# pflA (Pyruvate formate-lyase 1-activating enzyme), Escherichia coli

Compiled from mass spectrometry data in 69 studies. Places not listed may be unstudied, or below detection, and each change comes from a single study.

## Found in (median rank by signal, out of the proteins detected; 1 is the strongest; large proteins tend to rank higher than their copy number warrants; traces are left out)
  cultured cells (Escherichia coli with Escherichia phage hildybeyeler): #550 of 2400 (1 study)
  cultured cells (Escherichia coli with Piromyces finnis): #480 of 1600 (1 study)
  cultured cells (Escherichia coli with Escherichia virus T7): #650 of 2700 (1 study)
  cultured cells (Escherichia coli with Eggerthella lenta): #560 of 1300 (1 study)
  biofilm: #710 of 2100 (2 studies, 640 to 790)
  cultured cells: #710 of 1700 (58 studies, middle half 570 to 820)
  adhered cells: #640 of 1000 (1 study)

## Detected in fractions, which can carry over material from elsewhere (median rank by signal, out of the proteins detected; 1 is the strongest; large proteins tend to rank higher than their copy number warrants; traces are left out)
  cultured cells, membrane vesicles, gradient fraction 11: #380 of 1900 (1 study)
  cultured cells, membrane vesicles, gradient fraction 10: #330 of 1100 (1 study)
  cultured cells, membrane vesicles: #400 of 1500 (1 study)
  cultured cells, membrane vesicles, gradient fraction 8: #510 of 2000 (1 study)

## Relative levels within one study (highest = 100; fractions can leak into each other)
  fractions of cultured cells: membrane vesicles, gradient fraction 11 100, membrane vesicles 92, membrane vesicles, gradient fraction 8 87, membrane vesicles, gradient fraction 10 78, down to membrane vesicles, gradient fraction 3 37

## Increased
  editing-deficient IleRS vs wild-type IleRS, both with clpB deletion and valine added, in Escherichia coli K-12 cells: 2.1× (n=4)
  editing-deficient IleRS vs wild-type IleRS, both with clpB deletion and norvaline added, in Escherichia coli K-12 cells: 2.4× (n=4)
  valine added vs no addition, editing-deficient IleRS with clpB deletion, in Escherichia coli K-12 cells: 2.2× (n=4)
  norvaline added vs no addition, editing-deficient IleRS with clpB deletion, in Escherichia coli K-12 cells: 2.5× (n=4); this study has 2 more such comparisons
  periplasmic hGH production (Hbp signal peptide) vs empty vector, in Escherichia coli W3110 Δrha cells carrying a rhamnose-inducible expression vector, grown in LB: quantified only in Hbp-hGH (n=3)
  exponential phase vs lag phase, in Escherichia coli K-12 DH5α cells grown in M9LB medium: 1.4× (n=3)
  early stationary phase vs exponential phase, in Escherichia coli K-12 DH5α cells grown in M9LB medium: 1.3× (n=3)
  exponential phase vs lag phase, in OOPS interphase (protein-RNA adducts) from UV-cross-linked Escherichia coli K-12 DH5α cells grown in M9LB medium: 2× (n=3)
  early stationary phase vs exponential phase, in OOPS interphase (protein-RNA adducts) from UV-cross-linked Escherichia coli K-12 DH5α cells grown in M9LB medium: 1.4× (n=3)
  EPEC-1 infection (2 h) vs uninfected, in human SNU-C5 colorectal cancer cells: 6× (n=2)
  EPEC-2 infection (2 h) vs uninfected, in human SNU-C5 colorectal cancer cells: 5.5× (n=2)
  EPEC-1 TirAA infection (2 h) vs uninfected, in human SNU-C5 colorectal cancer cells: 7.5× (n=2)

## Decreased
  CP4-57 prophage deletion vs wild type, both with pMW118 vector, in Escherichia coli BW25113 cultures carrying the pMW118 vector: 1.5× (n=3)
  fur deletion vs wild type, anaerobic growth, in uropathogenic Escherichia coli CFT073 cells grown in MOPS glucose minimal medium: 2.2× (n=3)
  aerobic vs anaerobic growth, wild type, in uropathogenic Escherichia coli CFT073 cells grown in MOPS glucose minimal medium: 1.8× (n=3)
  fur deletion vs wild type, anaerobic growth, in Escherichia coli K-12 MG1655 cells grown in MOPS glucose minimal medium: 3.4× (n=3)
  fur deletion vs wild type, aerobic growth, in Escherichia coli K-12 MG1655 cells grown in MOPS glucose minimal medium: 3.4× (n=3)
  aerobic vs anaerobic growth, wild type, in Escherichia coli K-12 MG1655 cells grown in MOPS glucose minimal medium: 1.8× (n=3)
  2,2'-dipyridyl (iron chelation) vs no chelator, in tusA deletion, in Escherichia coli BW25113 cells grown anaerobically in LB with nitrate: 1.6× (n=3)

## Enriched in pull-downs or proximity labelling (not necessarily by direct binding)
  phosphohistidine analog probe pull-down vs methyl control probe pull-down, in photoaffinity probe streptavidin pull-downs from Escherichia coli K-12 lysate: quantified only in pHis analog probe (n=3)
  DXPS-ABP 1 adduct pull-down vs biotin control, in pull-downs from Escherichia coli MG1655 lysate with immobilized DXPS-ABP 1 adducts: 2.6× (n=3, technical repeats)

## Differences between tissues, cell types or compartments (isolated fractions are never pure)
  Tris/Triton X-100-soluble fraction vs Tris-soluble fraction, in Escherichia coli K-12 MG1655 cells grown in LB to early stationary phase: quantified only in Tris-soluble (n=3)